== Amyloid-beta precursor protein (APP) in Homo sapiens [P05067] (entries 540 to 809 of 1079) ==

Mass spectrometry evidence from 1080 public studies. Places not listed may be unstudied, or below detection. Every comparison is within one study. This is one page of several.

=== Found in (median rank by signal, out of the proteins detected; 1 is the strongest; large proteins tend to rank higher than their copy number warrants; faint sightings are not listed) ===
- SEM cells; #4400 of 8100 (1 study)
- QBI-293 cells; #4200 of 7000 (1 study)
- SK-MEL-147 cells; #4500 of 8000 (1 study)
- cultured adipocytes; #3900 of 6000 (1 study)
- BJ-5ta cells; #4100 of 6400 (1 study)
- MM.1S cells; #4000 of 6100 (4 studies, 2800 to 4700)
- HaCaT cells (Homo sapiens with Human alphaherpesvirus 1); #4200 of 6600 (1 study)
- SK-MEL-2 cells; #4200 of 6600 (1 study)
- tumor pericytes; #3900 of 5600 (1 study)
- A549 cells (Homo sapiens with Influenza A virus); #4900 of 8800 (2 studies, 4500 to 5200)
- A375R cells; #3900 of 5600 (1 study)
- U-937 cells; #4000 of 5800 (1 study)
- EOL-1 cells; #4100 of 5900 (1 study)
- MV4-11 cells; #4200 of 6000 (1 study)
- THP-1 macrophages; #4300 of 6300 (2 studies, 3700 to 4800)
- transplanted colon organoids; #4500 of 6700 (1 study)
- mammary xenograft tumor (Homo sapiens with Mus musculus); #5000 of 8100 (1 study)
- NCI-H1975 cells; #5100 of 7900 (1 study)
- microglia; #5000 of 7200 (1 study)
- K562 cells; #5600 of 8300 (2 studies, 5600 to 5700)

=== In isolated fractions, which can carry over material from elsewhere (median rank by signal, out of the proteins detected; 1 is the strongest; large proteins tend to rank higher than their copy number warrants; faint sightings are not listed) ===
- T-47D cells, extracellular vesicles; #4 of 690 (1 study)
- MIA PaCa-2 cells, culture medium; #9 of 2500 (3 studies, 1 to 23)
- NCI-H2081 cells, culture medium; #9 of 1400 (1 study)
- PANC-1 cells, culture medium; #11 of 1600 (3 studies, 1 to 24)
- colorectal cancer organoids, culture medium; #19 of 3700 (1 study)
- HBEC3-KT cells, culture medium; #8 of 460 (1 study)
- HBEC34-KT cells, culture medium; #16 of 1400 (1 study)
- NB-19 cells, culture medium; #12 of 750 (1 study)
- myotubes, culture medium; #22 of 2500 (1 study)
- HCC4006 cells, culture medium; #13 of 850 (1 study)
- MDA-MB-468 cells, culture medium; #22 of 2400 (1 study)
- Kelly cells, culture medium; #13 of 690 (1 study)
- AsPC-1 cells, culture medium; #21 of 1300 (1 study)
- SUIT-2 cells, culture medium; #26 of 1900 (1 study)
- RKO cells, culture medium; #29 of 2200 (1 study)
- cardiac progenitor cells, extracellular vesicles; #20 of 960 (2 studies, 9 to 32)
- SW1573 cells, culture medium; #22 of 970 (1 study)
- H1703 cells, culture medium; #25 of 1100 (1 study)
- H522 cells, culture medium; #27 of 1300 (1 study)
- Man-13 embryonic stem cells, culture medium; #37 of 2300 (1 study)
- metastatic melanoma tissue, extracellular vesicles; #60 of 6000 (1 study)
- cerebrospinal fluid, bead-enriched fraction; #23 of 880 (1 study)
- HCC4018 cells, culture medium; #31 of 1500 (1 study)
- iPSC-derived cardiomyocytes, culture medium; #32 of 1500 (1 study)
- N/TERT keratinocytes, culture medium; #23 of 740 (1 study)
- breast cancer cell lines, culture medium; #33 of 1500 (1 study)
- WI-26 fibroblasts, culture medium; #40 of 2000 (1 study)
- HCT116 cells, culture medium; #44 of 2400 (2 studies, 28 to 61)
- H1975 cells, culture medium; #28 of 920 (2 studies, 13 to 43)
- MDA-MB-231 cells, culture medium; #46 of 2300 (4 studies, 35 to 140)
- lung cancer cell lines, culture medium; #62 of 4100 (1 study)
- iPSC-derived astrocytes, culture medium; #55 of 3100 (1 study)
- platelets, secretome; #43 of 1900 (1 study)
- colorectal cancer cell lines, culture medium; #64 of 4100 (1 study)
- keratinocytes, culture medium; #38 of 1400 (2 studies, 6 to 69)
- HNSCC cell lines, culture medium; #55 of 3000 (1 study)
- HS-5 cells, culture medium; #49 of 1900 (1 study)
- pancreatic cancer cell lines, culture medium; #68 of 2900 (2 studies, 36 to 100)
- BxPC-3 cells, culture medium; #64 of 2600 (1 study)
- COLO 205 cells, culture medium; #60 of 2200 (1 study)
- HEK293T cells, culture medium; #51 of 1600 (1 study)
- H2228 cells, culture medium; #50 of 1300 (1 study)
- platelet releasate, secreted proteins; #18 of 170 (1 study)
- HCC4011 cells, culture medium; #41 of 850 (1 study)
- A549 cells, culture medium; #55 of 1400 (3 studies, 19 to 74)
- KM12L4a cells, culture medium; #87 of 2700 (1 study)
- cerebrospinal fluid, depleted of abundant proteins; #46 of 730 (4 studies, 33 to 52)
- induced pluripotent stem cells, culture medium; #67 of 1600 (1 study)
- pancreatic cancer cells, culture medium; #63 of 1300 (1 study)
- pancreatic cancer stem cells, culture medium; #68 of 1400 (1 study)
- prostate cancer cells, culture medium; #110 of 3600 (2 studies, 72 to 150)
- HT-29 cells, culture medium; #86 of 2200 (1 study)
- H1650 cells, culture medium; #50 of 730 (1 study)
- H3255 cells, culture medium; #54 of 840 (1 study)
- HEK293 cells, culture medium; #82 of 1900 (2 studies, 48 to 120)
- tumoroids, culture medium; #52 of 760 (1 study)
- JEG-3 cells, extracellular vesicles (Homo sapiens with Zika virus); #77 of 1600 (1 study)
- cancer-associated fibroblasts, culture medium; #94 of 2300 (2 studies, 87 to 100)
- JEG-3 cells, extracellular vesicles; #80 of 1600 (1 study)
- MIA PaCa-2 cells, cell surface; #76 of 1300 (1 study)
- fibroblasts, culture medium; #47 of 510 (2 studies, 31 to 63)
- SW480 cells, culture medium; #130 of 3700 (2 studies, 100 to 150)
- glioblastoma cells, culture medium; #100 of 2300 (2 studies, 99 to 110)
- brain microvascular endothelial cells, extracellular vesicles; #100 of 2200 (2 studies, 95 to 100)
- ASC52telo cells, extracellular vesicles; #130 of 3700 (1 study)
- Capan-2 cells, culture medium; #55 of 560 (1 study)
- pancreatic ductal adenocarcinoma cells, secretome; #130 of 3100 (1 study)
- HPDE cells, culture medium; #100 of 2000 (1 study)
- cerebral organoids, extracellular vesicles; #84 of 1300 (1 study)
- blood vessel organoids, secretome; #54 of 510 (1 study)
- pancreatic cells, culture medium; #46 of 370 (1 study)
- aqueous humor, depleted of abundant proteins; #56 of 530 (1 study)
- DiFi cells, supermeres; #82 of 1100 (2 studies, 65 to 99)
- brain microvascular endothelial cells, culture medium; #100 of 1700 (1 study)
- LS1034 cells, culture medium; #200 of 5700 (1 study)
- cerebral cortex, sarkosyl-insoluble fraction; #120 of 1800 (1 study)
- PC-3 cells, extracellular vesicles; #180 of 3600 (1 study)
- A431 cells, culture medium; #100 of 1100 (1 study)
- neuroblastoma tumoroids, culture medium; #110 of 1200 (1 study)
- HFFF-TERT fibroblasts, cell surface; #130 of 1900 (2 studies, 120 to 150)
- U251 cells, culture medium; #44 of 200 (1 study)
- cerebrospinal fluid, extracellular vesicles; #110 of 1300 (1 study)
- AC16 cells, extracellular vesicles; #140 of 2000 (1 study)
- breast fibroblasts, extracellular vesicles; #110 of 1100 (1 study)
- pancreatic stellate cells, culture medium; #150 of 2100 (1 study)
- LN-229 cells, culture medium; #47 of 200 (1 study)
- adipose-derived mesenchymal stromal cells, culture medium; #210 of 3700 (2 studies, 190 to 230)
- Caco-2 cells, culture medium; #160 of 2100 (2 studies)
- dental pulp stem cells, culture medium; #170 of 2300 (1 study)
- HaCaT cells, cell surface; #120 of 1100 (1 study)
- MDA-MB-231 cells, extracellular vesicles; #160 of 1900 (5 studies, 3 to 360)
- dermal fibroblasts, culture medium; #140 of 1500 (2 studies, 130 to 150)
- nasal epithelial cells, mucus; #240 of 4000 (1 study)
- bronchial epithelial cells, mucus; #240 of 4000 (1 study)
- mesenchymal stem cells, culture medium; #120 of 950 (1 study)
- HT-29 cells, extracellular vesicles; #190 of 2300 (1 study)
- HPDE H6c7 cells, culture medium; #90 of 510 (1 study)
- HaCaT cells, culture medium; #140 of 1200 (2 studies, 95 to 190)
- T98G cells, culture medium; #87 of 450 (1 study)
- RL95-2 cells, extracellular vesicles; #160 of 1400 (1 study)
- vitreous humor, depleted of abundant proteins; #63 of 210 (1 study)
- ARPE-19 cells, early endosomes; #220 of 2600 (1 study)
- kidney organoids, cell surface; #83 of 350 (1 study)
- 3D bone model, culture medium; #220 of 2300 (1 study)
- THP-1 cells, culture medium; #200 of 2000 (1 study)
- stem cells from human exfoliated deciduous teeth, culture medium; #220 of 2100 (1 study)
- pancreatic cancer cell lines, cell surface; #290 of 3600 (1 study)
- PANC-1 cells, cell surface; #180 of 1400 (1 study)
- ARPE-19 cells, late endosomes; #240 of 2400 (1 study)
- A549 cells, early endosomes (Homo sapiens with Influenza A virus); #430 of 7400 (1 study)
- LN-18 cells, culture medium; #120 of 510 (1 study)
- blood serum, depleted of abundant proteins; #150 of 750 (2 studies, 110 to 190)
- HUVEC, culture medium; #300 of 3100 (1 study)
- mesenchymal stromal cells, extracellular vesicles; #260 of 2200 (1 study)
- hTERT-RPE1 cells, culture medium; #130 of 540 (1 study)
- aorta, anion exchange early peak; #200 of 1200 (1 study)
- MEG-01 cells, secretome; #280 of 2300 (1 study)
- pancreatic stellate cells, cell surface; #240 of 1800 (1 study)
- amniotic mesenchymal stem cells, culture medium; #180 of 970 (1 study)
- THP-1 macrophages, culture medium; #200 of 1200 (1 study)
- cingulate gyrus, sarkosyl-insoluble fraction; #200 of 1100 (1 study)
- retina, RIPA buffer extract; #440 of 4600 (1 study)
- PANC-1 cells, extracellular vesicles; #340 of 2500 (1 study)
- COLO 205 cells, extracellular vesicles; #310 of 2100 (1 study)
- LN-308 cells, culture medium; #220 of 1100 (1 study)
- bone marrow mesenchymal stem cells, culture medium; #210 of 870 (1 study)
- adipocytes, culture medium; #290 of 1600 (1 study)
- blood plasma, extracellular vesicles; #320 of 2000 (4 studies, 150 to 520)
- hippocampus, RIPA buffer extract; #470 of 4200 (1 study)
- HF-TERT fibroblasts, cell surface (Homo sapiens with human cytomegalovirus); #300 of 1700 (1 study)
- hippocampus, lysis buffer extract; #490 of 4300 (1 study)
- aorta, anion exchange late peak; #260 of 1200 (1 study)
- HEK293T cells, extracellular vesicles; #440 of 3400 (2 studies, 29 to 860)
- amniotic epithelial cells, culture medium; #230 of 890 (1 study)
- LoVo cells, culture medium; #360 of 2100 (1 study)
- retinal pigment epithelium, mitochondria-enriched fraction; #510 of 4100 (1 study)
- 1411H cells, culture medium; #250 of 990 (1 study)
- SK-OV-3 cells, extracellular vesicles; #280 of 1200 (1 study)
- Huh7 cells, culture medium; #310 of 1400 (1 study)
- brain microvessels, microvessels; #340 of 1600 (1 study)
- vascular smooth muscle cells, extracellular vesicles; #550 of 3900 (1 study)
- bone marrow mesenchymal stromal cells, culture medium; #400 of 1900 (1 study)
- urine, extracellular vesicles; #490 of 2200 (4 studies, 180 to 730)
- cerebral cortex, synaptoneurosomes; #770 of 5400 (1 study)
- HEK293T cells, SEC61b-positive ER membrane vesicles; #430 of 1700 (1 study)
- IMR-5 cells, plasma membrane; #710 of 4500 (1 study)
- blood plasma, depleted of abundant proteins; #680 of 3900 (2 studies, 580 to 780)
- ARPE-19 cells, extracellular vesicles; #450 of 1700 (1 study)
- fibroblasts, organelles (Homo sapiens with Murine respirovirus); #890 of 6700 (1 study)
- SH-SY5Y cells, plasma membrane; #740 of 4600 (1 study)
- angular gyrus, sarkosyl-insoluble fraction; #700 of 4000 (1 study)
- A549 cells, late endosomes (Homo sapiens with Influenza A virus); #940 of 7200 (1 study)
- cerebral cortex, microvessels; #860 of 6100 (1 study)
- SK-N-BE(2)-C cells, plasma membrane; #790 of 4900 (1 study)
- HEK293T cells, lysosomes; #600 of 2700 (1 study)
- spinal cord, synaptoneurosomes; #860 of 5500 (1 study)
- glioblastoma cells, mitochondria-associated membranes; #1000 of 7500 (1 study)
- fibroblasts, organelles; #960 of 6700 (1 study)
- retina, lysis buffer extract; #800 of 4400 (1 study)
- SW480 cells, extracellular vesicles; #550 of 2000 (1 study)
- brain white matter, myelin; #830 of 4600 (1 study)
- Kelly cells, plasma membrane; #740 of 3400 (1 study)
- neuroblastoma xenograft, plasma membrane; #880 of 4300 (1 study)
- NBL-S cells, plasma membrane; #950 of 4800 (1 study)
- myoblasts, membranes; #750 of 3000 (1 study)
- HEK293 cells, mitochondria; #810 of 3400 (3 studies, 800 to 1900)
- NGP cells, plasma membrane; #1000 of 5500 (1 study)
- N/TERT keratinocytes, cell surface; #750 of 2800 (1 study)
- HEK293T cells, REEP5-positive ER membrane vesicles; #860 of 3700 (1 study)
- iPSC-derived astrocytes, extracellular vesicles; #790 of 2700 (1 study)
- T128 cells, cell surface; #800 of 2800 (1 study)
- MRC-5 cells, membranes; #830 of 2800 (1 study)
- white matter, extracellular vesicles; #940 of 3500 (1 study)
- SK-N-AS cells, plasma membrane; #1000 of 4400 (1 study)
- LNCaP cells, extracellular vesicles; #1100 of 3800 (1 study)
- HCT116 cells, membranes; #1000 of 3800 (1 study)
- NCCIT cells, membranes; #1000 of 3400 (1 study)
- iPSC-derived astrocytes, extracellular vesicles (Homo sapiens with JC polyomavirus); #1100 of 3600 (1 study)
- angular gyrus, Sarkosyl-soluble fraction; #1100 of 4000 (1 study)
- rhabdomyosarcoma cells, membranes; #1200 of 4500 (1 study)
- NB-EBC1 cells, plasma membrane; #1500 of 5000 (1 study)
- engineered vascular tissue, soluble extract; #1900 of 8100 (1 study)
- fibroblasts, nucleus (Homo sapiens with Murine respirovirus); #1900 of 6600 (1 study)

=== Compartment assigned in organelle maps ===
- endoplasmic reticulum; Flp-In 293 cells, MRC-5 cells, fibroblasts, CFBE41o- cells, A549 cells
- plasma membrane; SGBS adipocytes, SGBS preadipocytes, iNeurons

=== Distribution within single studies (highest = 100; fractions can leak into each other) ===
- prostate cancer cell lines 100, biliary tract cancer cell lines 83, endometrium cancer cell lines 83, pancreas cancer cell lines 82, down to haematopoietic and lymphoid cancer cell lines 18
- HCC1569 cells 100, BT-549 cells 99, HCC70 cells 61, HCC1954 cells 60, down to LCC2 cells 24
- BT-549 cells 100, HCC2157 cells 60, SUM185PE cells 52, HCC1599 cells 49, down to MDA-MB-453 cells 27
- hepatic stellate cells 100, liver sinusoidal endothelial cells 50, hepatocytes 2, Kupffer cells 1
- induced pluripotent stem cells 100, RKO cells 97, HT-29 cells 56
- A-498 cells 100, ECRF24 cells 84, Caki-2 cells 75, ACHN cells 30, down to Caki-1 cells 16
- SUP-B15 cells cell surface 100, REH cells cell surface 87, TOM-1 cells cell surface 68, SEM cells cell surface 67, down to RS4;11 cells cell surface 20
- HL-60 cells 100, Kasumi-1 cells 92, SKM-1 cells 60, SET-2 cells 58, down to OCI-AML3 cells 2
- SK-MEL-3 cells 100, SK-MEL-1 cells 39, G-361 cells 34, SH-4 cells 31, down to RPMI-7951 cells 13
- P30-OHKUBO cells 100, 697 cells 80, KARPAS-45 cells 80, HAL-01 cells 64, down to DND-41 cells 13
- COR-L24 cells 100, TT cells 68, SU.86.86 cells 48, KYSE-270 cells 22
- CAL-33 cells 100, SK-N-AS cells 58, HEK293T cells 39, Jurkat cells 8
- Hep3B cells 100, PLC/PRF/5 cells 90, Huh7 cells 75, HLE cells 62, down to SNU-387 cells 17
- NCI-H2030 cells 100, BLM cells 96, LPS141 cells 74, SK-MEL-147 cells 61, down to SK-MEL-2 cells 28
- HPAC cells 100, Panc 10.05 cells 79, MIA PaCa-2 cells 73, AsPC-1 cells 62, down to SW1990 cells 48
- HepG2 cells 100, GAMG cells 85, U2OS cells 75, LNCaP cells 61, down to Jurkat cells 5
- NCI-H1437 cells culture medium 100, NCI-H1975 cells culture medium 78, NCI-H23 cells culture medium 20
- GIN8 cells 100, GIN31 cells 78, astrocytes 51, GIN28 cells 28
- GIN8 cells membranes 100, GIN31 cells membranes 74, astrocytes membranes 32, GIN28 cells membranes 15
- KURAMOCHI cells 100, SK-OV-3 cells 58, JHOC-5 cells 53, IGROV1 cells 45, down to ES-2 cells 21
- BT-549 cells 100, MDA-MB-231 cells 83, MCF10A cells 24
- fractions of HEK293T cells: REEP5-positive ER membrane vesicles 100, microsomes 20, whole 9
- fractions of HEK293T cells: SEC61b-positive ER membrane vesicles 100, microsomes 35, whole 17
- fractions of aorta: anion exchange early peak 100, anion exchange late peak 38, whole extract 4
- fractions of aorta: anion exchange late peak 100, whole extract 18, heparin cation exchange peak 14
- fractions of MDA-MB-231 cells: large extracellular vesicles 100, blebbisomes 2, motile vesicles 1, small extracellular vesicles 1

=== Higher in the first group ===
- human 1BR3-hTERT immortalized fibroblasts | 6 Gy irradiation (48 h) vs untreated, in PBRM1 knockout cells | 1.6× (n=2)
- human 22Rv1 prostate cancer cells | long-term zinc treatment vs untreated | 7.6× (n=3)
- human A375 melanoma cells | A922500 (DGAT1 inhibitor, 72 h) vs untreated | 1.7× (n=3)
- human A375 melanoma cells | gemcitabine plus JNK-IN-8 vs gemcitabine alone | 2.2× (n=3)
- amniotic fluid supernatant from human fetal pregnancies | myelomeningocele vs healthy fetuses | 1.7× (n=18)
- angular gyrus of human brain, sarkosyl-insoluble fraction | Alzheimer's disease vs age-matched controls | 1.5× (n=44)
- culture medium of human articular cartilage explants | inflammatory cytokines (TNF-alpha, IL-6, sIL-6R) vs untreated | 9.2× (n=3, technical repeats)
- human ASC/TERT1 adipose-derived mesenchymal stem cells carrying an empty vector | osteogenic induction for 14 days vs growth medium (day 0), mock control cells | 1.7× (n=3)
- primary B cells isolated from human peripheral blood and cultured | EBV infection (7 days) vs uninfected | 1.4× (n=3)
- primary B cells isolated from human peripheral blood and cultured | EBV infection (14 days) vs uninfected | 1.9× (n=3)
- primary B cells isolated from human peripheral blood and cultured | EBV infection (28 days) vs uninfected | 1.8× (n=3)
- chromatin fraction of human BLaER1 cells | ML-792 (SUMOi) vs DMSO, 24 h after induction | 2.2× (n=3)
- blood plasma fractions of elderly patients after depletion of abundant proteins | activated platelet-rich plasma vs platelet-poor plasma | 5× (n=32)
- sarkosyl-insoluble protein fraction from postmortem human brain | Alzheimer's disease vs control | 5.3× (n=10)
- surgically resected breast tissue from patients with triple-negative breast cancer | triple-negative breast tumor vs matched adjacent non-tumor tissue | 1.8× (n=9)
- human BT-12 atypical teratoid/rhabdoid tumor cells | KIF3A knockdown vs control siRNA | 1.9× (n=4)
- human BT-549 breast cancer cells vs human MCF-10A breast epithelial cells | BT-549 triple-negative breast cancer cells vs non-tumorigenic MCF-10A cells | 4× (n=9)
- human Caco-2 cells | TNFa-mix vs untreated | 1.6× (n=6)
- primary human intrahepatic cholangiocytes grown in culture | 3 µM Compound X (18 h) vs DMSO vehicle | 1.9× (n=3)
- primary human coronary artery endothelial cells cultured for 7 days | 1% O2 vs 20% O2 for 7 days | 2.9× (n=5)
- cultured human cells (FamC set) | Torin plus ATR inhibitor vs Torin alone | 2.3× (n=4)
- cultured human cells (FamB set) | Torin plus ATR inhibitor vs Torin alone | 2.9× (n=4)
- cultured human cells | STM METTL3 inhibitor vs DMSO | 1.4× (n=4)
- normal human dermal fibroblasts cultured in vitro | conversion into adipocyte-like cells vs non-converted fibroblasts | 3.7× (n=6)
- human neural stem cells differentiated in culture for 14 days vs human neural stem cells in culture | 14 days of differentiation (PBS) vs undifferentiated | 1.8× (n=3)
- human neocortex-derived neuroepithelial stem cell cultures | 30 days of differentiation vs undifferentiated stem cells | 2.1× (n=3)
- human neocortex-derived neuroepithelial stem cell cultures | 60 days of differentiation vs undifferentiated stem cells | 3.4× (n=3)
- human neocortex-derived neuroepithelial stem cell cultures | 90 days of differentiation vs undifferentiated stem cells | 3.6× (n=3)
- human foreskin fibroblasts (HFF) | 10 uM niclosamide vs DMSO | 5× (n=3, technical repeats)
- human HAP1 cells | USP18 knockout vs wild type, both treated with IFN | 1.7× (n=3)
- human HAP1 cells | IFNα2a vs untreated, in USP18 knockout | 1.6× (n=3)
- human Hap1 cells | chloroquine vs untreated | 10× (n=2)
- human Hap1 cells | chloroquine vs untreated, both DDI2 knockout | 7.5× (n=2)
- human HEK-293 cells | ferric ammonium citrate vs vehicle | 2.1× (n=3)
- human HEK293 cells | alternative oxidase expression vs none, in COX6B1 knockout cells | 2.1× (n=3, technical repeats)
- human HEK293 cells | AOX expression in COX6B1 knockout vs COX6B1 knockout | 1.9× (n=3)
- human HEK293T cells | chronic heat stress 39 °C for 4 days vs 37 °C, wild type | 1.5× (n=3)
- extracellular vesicles from human HEK-293T cells | TSPAN3 overexpression vs CD63 overexpression | 1.6× (n=3)